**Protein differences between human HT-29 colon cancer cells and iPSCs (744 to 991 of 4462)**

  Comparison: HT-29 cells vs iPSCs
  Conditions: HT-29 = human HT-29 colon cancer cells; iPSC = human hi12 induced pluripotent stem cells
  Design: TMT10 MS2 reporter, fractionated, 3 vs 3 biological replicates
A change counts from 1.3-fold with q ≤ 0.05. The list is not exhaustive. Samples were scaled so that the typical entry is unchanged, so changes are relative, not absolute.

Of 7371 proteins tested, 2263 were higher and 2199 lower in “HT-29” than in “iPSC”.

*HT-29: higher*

| gene name | fold | consistent replicates |
| --- | --- | --- |
| SMARCA2 | 3.7× | 3/3 |
| CALCOCO1 | 3.7× | 3/3 |
| RAB25 | 3.7× | 3/3 |
| NT5C3A | 3.7× | 3/3 |
| NAPRT | 3.7× | 3/3 |
| NIBAN2 | 3.7× | 3/3 |
| SLC12A7 | 3.7× | 3/3 |
| C2CD2L | 3.7× | 3/3 |
| PLAUR | 3.7× | 3/3 |
| DHRS3 | 3.7× | 3/3 |
| ADAM15 | 3.7× | 3/3 |
| HEBP2 | 3.7× | 3/3 |
| PLCD3 | 3.7× | 3/3 |
| FAT1 | 3.6× | 3/3 |
| SPA17 | 3.6× | 3/3 |
| FZD6 | 3.6× | 3/3 |
| ZFP91 | 3.6× | 3/3 |
| EEPD1 | 3.6× | 3/3 |
| QSOX1 | 3.6× | 3/3 |
| ZBTB7A | 3.6× | 3/3 |
| NDFIP2 | 3.6× | 3/3 |
| DHX32 | 3.6× | 3/3 |
| CMC2 | 3.6× | 3/3 |
| ZNF185 | 3.6× | 3/3 |
| UEVLD | 3.6× | 3/3 |
| RELA | 3.6× | 3/3 |
| UVRAG | 3.6× | 3/3 |
| DTX3L | 3.6× | 3/3 |
| GYS1 | 3.6× | 3/3 |
| RPIA | 3.5× | 3/3 |
| LRP8 | 3.5× | 3/3 |
| YAF2 | 3.5× | 3/3 |
| REEP6 | 3.5× | 3/3 |
| CAPN2 | 3.5× | 3/3 |
| STAMBPL1 | 3.5× | 3/3 |
| MYO18A | 3.5× | 3/3 |
| TMSB10 | 3.5× | 3/3 |
| TBC1D2 | 3.5× | 3/3 |
| BHLHE40/BHLHE41 | 3.5× | 3/3 |
| TGOLN2 | 3.5× | 3/3 |
| LRP10 | 3.5× | 3/3 |
| CHDH | 3.5× | 3/3 |
| LPCAT4 | 3.5× | 3/3 |
| NOL4L/NOL4 | 3.5× | 3/3 |
| TECPR1 | 3.4× | 3/3 |
| H6PD | 3.4× | 3/3 |
| LAMB3 | 3.4× | 3/3 |
| FAM91A1 | 3.4× | 3/3 |
| PPA1 | 3.4× | 3/3 |
| CSPG4 | 3.4× | 3/3 |
| PTGR3 | 3.4× | 3/3 |
| EFHD2 | 3.4× | 3/3 |
| GUK1 | 3.4× | 3/3 |
| CIB1 | 3.4× | 3/3 |
| PPP1R13L | 3.4× | 3/3 |
| CAST | 3.4× | 3/3 |
| SUCLG2 | 3.4× | 3/3 |
| SUN2 | 3.4× | 3/3 |
| PLEKHB2 | 3.4× | 3/3 |
| ATG4B | 3.4× | 3/3 |
| SERPINB6 | 3.4× | 3/3 |
| TGFBI | 3.4× | 3/3 |
| CDC42EP5 | 3.4× | 3/3 |
| KLC4 | 3.4× | 3/3 |
| ODC1 | 3.4× | 3/3 |
| ME1 | 3.4× | 3/3 |
| ETFB | 3.4× | 3/3 |
| FAAH | 3.4× | 3/3 |
| TUBA4A | 3.4× | 3/3 |
| GYG1 | 3.4× | 3/3 |
| ABR | 3.4× | 3/3 |
| LSM11 | 3.4× | 3/3 |
| CLMN | 3.4× | 3/3 |
| LMBRD2 | 3.4× | 3/3 |
| ABCC4 | 3.4× | 3/3 |
| ITPRID2 | 3.3× | 3/3 |
| PLOD3 | 3.3× | 3/3 |
| ASL | 3.3× | 3/3 |
| C1D | 3.3× | 3/3 |
| ARRB1 | 3.3× | 3/3 |
| PC | 3.3× | 3/3 |
| TOM1L2 | 3.3× | 3/3 |
| MTURN | 3.3× | 3/3 |
| ARHGAP32/ARHGAP33 | 3.3× | 3/3 |
| ESRRA | 3.3× | 3/3 |
| ELF1 | 3.3× | 3/3 |
| PNPO | 3.3× | 3/3 |
| AGMAT | 3.3× | 3/3 |
| GALE | 3.3× | 3/3 |
| TPD52L2 | 3.3× | 3/3 |
| FOSB | 3.3× | 3/3 |
| ACYP2 | 3.3× | 3/3 |
| LYSMD2 | 3.2× | 3/3 |
| IDH2 | 3.2× | 3/3 |
| ANXA11 | 3.2× | 3/3 |
| UACA | 3.2× | 3/3 |
| CD46 | 3.2× | 3/3 |
| TSTD1 | 3.2× | 3/3 |
| ENTPD5 | 3.2× | 3/3 |
| EGLN1 | 3.2× | 3/3 |
| SQSTM1 | 3.2× | 3/3 |
| CTTN | 3.2× | 3/3 |
| IDH3A | 3.2× | 3/3 |
| ZNF503 | 3.2× | 3/3 |
| MICA | 3.2× | 3/3 |
| ALDH3A1 | 3.2× | 3/3 |
| TES | 3.2× | 3/3 |
| TMUB1 | 3.2× | 3/3 |
| POMP | 3.2× | 3/3 |
| HDDC3 | 3.2× | 3/3 |
| ROCK2 | 3.2× | 3/3 |
| ATL3 | 3.1× | 3/3 |
| ECHS1 | 3.1× | 3/3 |
| B4DLN1 | 3.1× | 3/3 |
| IREB2 | 3.1× | 3/3 |
| MRGBP | 3.1× | 3/3 |
| HSPH1 | 3.1× | 3/3 |
| GTF3A | 3.1× | 3/3 |
| TNFRSF12A | 3.1× | 3/3 |
| CDKN1B | 3.1× | 3/3 |
| PDZD8 | 3.1× | 3/3 |
| AK2 | 3.1× | 3/3 |
| LRCH1 | 3.1× | 3/3 |
| TATDN1 | 3.1× | 3/3 |

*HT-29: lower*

| gene | fold | consistent replicates |
| --- | --- | --- |
| MVB12B | 4.1× | 3/3 |
| CBR3 | 4× | 3/3 |
| DNAJB6 | 4× | 3/3 |
| GALNT1 | 4× | 3/3 |
| TCF4 | 4× | 3/3 |
| TRIP6 | 3.9× | 3/3 |
| GLIPR2 | 3.9× | 3/3 |
| CHST4 | 3.9× | 3/3 |
| PLCG1 | 3.9× | 3/3 |
| FBLIM1 | 3.9× | 3/3 |
| SERPINH1 | 3.9× | 3/3 |
| KBTBD8 | 3.9× | 3/3 |
| ENAH | 3.9× | 3/3 |
| PACSIN3 | 3.9× | 3/3 |
| ITGA5 | 3.9× | 3/3 |
| SLC16A1 | 3.9× | 3/3 |
| SALL3 | 3.8× | 3/3 |
| PALM2AKAP2 | 3.8× | 3/3 |
| NUDT11 | 3.8× | 3/3 |
| POGLUT2 | 3.8× | 3/3 |
| KIF3C | 3.8× | 3/3 |
| MMS22L | 3.8× | 3/3 |
| UGP2 | 3.8× | 3/3 |
| SSNA1 | 3.8× | 3/3 |
| GRB10 | 3.8× | 3/3 |
| UBE2L6 | 3.8× | 3/3 |
| TRIM24 | 3.8× | 3/3 |
| MTA3 | 3.8× | 3/3 |
| AFAP1 | 3.8× | 3/3 |
| NT5DC2 | 3.8× | 3/3 |
| CNTLN | 3.8× | 3/3 |
| SIRT1 | 3.8× | 3/3 |
| MAD2L2 | 3.8× | 3/3 |
| CDR2L | 3.7× | 3/3 |
| ERBB2 | 3.7× | 3/3 |
| ZNF813 | 3.7× | 3/3 |
| PRR36 | 3.7× | 3/3 |
| RPRD1A | 3.7× | 3/3 |
| HOMER3 | 3.7× | 3/3 |
| EIF3CL | 3.7× | 3/3 |
| MAP2 | 3.7× | 3/3 |
| CAVIN3 | 3.7× | 3/3 |
| GPC4 | 3.7× | 3/3 |
| C18orf21 | 3.7× | 3/3 |
| TCEAL4 | 3.7× | 3/3 |
| KAT6B | 3.7× | 3/3 |
| SERPINB9 | 3.7× | 3/3 |
| CD99 | 3.7× | 3/3 |
| CCNYL1 | 3.6× | 3/3 |
| ALDH7A1 | 3.6× | 3/3 |
| TRIM59 | 3.6× | 3/3 |
| CDC6 | 3.6× | 3/3 |
| CDCA7L | 3.6× | 3/3 |
| DESI2 | 3.6× | 3/3 |
| PKN1 | 3.6× | 3/3 |
| VCAN | 3.6× | 3/3 |
| SLC6A6 | 3.6× | 3/3 |
| LRP1 | 3.6× | 3/3 |
| KCTD14 | 3.6× | 3/3 |
| LARGE2 | 3.6× | 3/3 |
| ZCCHC3 | 3.5× | 3/3 |
| CADM4 | 3.5× | 3/3 |
| CRTAP | 3.5× | 3/3 |
| DZIP3 | 3.5× | 3/3 |
| VMA21 | 3.5× | 3/3 |
| FHDC1 | 3.5× | 3/3 |
| MED7 | 3.5× | 3/3 |
| HSDL1 | 3.5× | 3/3 |
| CBX2 | 3.5× | 3/3 |
| ALDOC | 3.5× | 3/3 |
| CROCC | 3.5× | 3/3 |
| RRM2B | 3.5× | 3/3 |
| HPF1 | 3.5× | 3/3 |
| ATP1A3 | 3.5× | 3/3 |
| MYO1B | 3.5× | 3/3 |
| LAMA5 | 3.4× | 3/3 |
| EMB | 3.4× | 3/3 |
| PIMREG | 3.4× | 3/3 |
| FAM83F | 3.4× | 3/3 |
| MAGI1 | 3.4× | 3/3 |
| ORMDL3 | 3.4× | 3/3 |
| STMN3 | 3.4× | 3/3 |
| SLC12A4 | 3.4× | 3/3 |
| AFM | 3.4× | 3/3 |
| LMCD1 | 3.4× | 3/3 |
| CNMD | 3.4× | 3/3 |
| FTH1 | 3.4× | 3/3 |
| EML1 | 3.3× | 3/3 |
| KBTBD7 | 3.3× | 3/3 |
| MLLT11 | 3.3× | 3/3 |
| MCAM | 3.3× | 3/3 |
| APBB2 | 3.3× | 3/3 |
| P3H4 | 3.3× | 3/3 |
| CD40 | 3.3× | 3/3 |
| MAGED2 | 3.3× | 3/3 |
| COPRS | 3.3× | 3/3 |
| SCRN1 | 3.3× | 3/3 |
| SIRPA | 3.3× | 3/3 |
| NASP | 3.3× | 3/3 |
| CTH | 3.3× | 3/3 |
| CDCA2 | 3.3× | 3/3 |
| EPB41L2 | 3.3× | 3/3 |
| GIGYF1 | 3.3× | 3/3 |
| PLD3 | 3.3× | 3/3 |
| CAV1 | 3.3× | 3/3 |
| MIS18BP1 | 3.2× | 3/3 |
| LRRCC1 | 3.2× | 3/3 |
| SELENOH | 3.2× | 3/3 |
| HYCC1 | 3.2× | 3/3 |
| GGT1/GGT3P/GGT2P | 3.2× | 3/3 |
| TUSC3 | 3.2× | 3/3 |
| PARD6G | 3.2× | 3/3 |
| SCML2 | 3.2× | 3/3 |
| ILF2 | 3.2× | 3/3 |
| GK/GK3 | 3.2× | 3/3 |
| PLEKHG2 | 3.2× | 3/3 |
| ZNF281 | 3.2× | 3/3 |
| OLFM2 | 3.2× | 3/3 |
| KATNAL1 | 3.2× | 3/3 |
| KIF1A | 3.2× | 3/3 |
| TLN2 | 3.2× | 3/3 |
| LSM1 | 3.2× | 3/3 |
| TENM3 | 3.2× | 3/3 |
| PGM2L1 | 3.2× | 3/3 |